# Slc29a4 Equilibrative nucleoside transporter 4 in Mus musculus [Q8R139]

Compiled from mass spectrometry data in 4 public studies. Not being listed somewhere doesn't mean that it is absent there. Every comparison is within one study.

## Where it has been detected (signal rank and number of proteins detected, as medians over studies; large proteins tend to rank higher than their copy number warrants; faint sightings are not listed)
primary neurons [no. 4100 of 9200 (1 study)]
cortical neurons [no. 3600 of 6900 (1 study)]
hippocampal neurons [no. 4900 of 8000 (1 study)]
MIN6 cells [no. 5300 of 8300 (1 study)]